# ATL2 Atlastin GTPase 2, Canis lupus

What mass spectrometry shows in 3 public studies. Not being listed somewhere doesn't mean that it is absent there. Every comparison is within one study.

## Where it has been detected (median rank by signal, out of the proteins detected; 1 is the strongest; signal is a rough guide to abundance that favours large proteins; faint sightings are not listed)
* endothelial colony-forming cells; rank 1600 of 7200 (1 study)

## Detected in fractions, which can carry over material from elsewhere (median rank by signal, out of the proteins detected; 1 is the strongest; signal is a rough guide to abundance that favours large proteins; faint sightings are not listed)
* jejunum, mucus; rank 830 of 3500 (1 study)
* duodenum, mucus; rank 900 of 3300 (1 study)

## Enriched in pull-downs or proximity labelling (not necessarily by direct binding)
* anti-GFP pull-downs from MDCK-C7 cells expressing tagged human claudins or GFP; claudin 1 pull-down vs GFP alone: 2.1-fold (n=4)
* anti-GFP pull-downs from MDCK-C7 cells expressing tagged human claudins or GFP; claudin 10b pull-down vs GFP alone: 7.5-fold (n=4)